**Pseudomonas aeruginosa Fructose-1,6-bisphosphatase class 1 (fbp)**

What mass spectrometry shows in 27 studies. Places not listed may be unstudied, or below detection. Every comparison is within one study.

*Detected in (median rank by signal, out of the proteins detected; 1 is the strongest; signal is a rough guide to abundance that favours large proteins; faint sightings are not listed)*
- cultured cells (Pseudomonas aeruginosa with Pseudomonas phage phiKZ)  #340 of 3000 (2 studies, 320 to 370)
- cultured cells  #440 of 2600 (20 studies, middle half 330 to 660)
- intracellular in epithelial cells (Pseudomonas aeruginosa with Homo sapiens)  #570 of 4200 (1 study)
- cultured cells (Pseudomonas aeruginosa with Pseudomonas phage WCHPA-P1)  #530 of 3400 (1 study)
- pellicle biofilm  #880 of 1800 (1 study)

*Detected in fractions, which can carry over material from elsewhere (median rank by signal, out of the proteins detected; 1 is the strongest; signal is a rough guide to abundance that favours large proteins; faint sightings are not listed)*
- cultured cells, soluble fraction  #390 of 2200 (1 study)
- cultured cells, membranes  #520 of 3600 (1 study)
- cultured cells, extracellular vesicles  #440 of 1800 (1 study)

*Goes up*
- 3 h vs 1 h of growth, in Pseudomonas aeruginosa PA14 liquid cultures: 2.1x (n=4)

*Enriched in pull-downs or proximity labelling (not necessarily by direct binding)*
- heme probe IW39 vs DMSO, cells grown in minimal medium, in probe-labelled, biotin-enriched proteins from Pseudomonas aeruginosa PAO1 cells: 2.1x (n=4)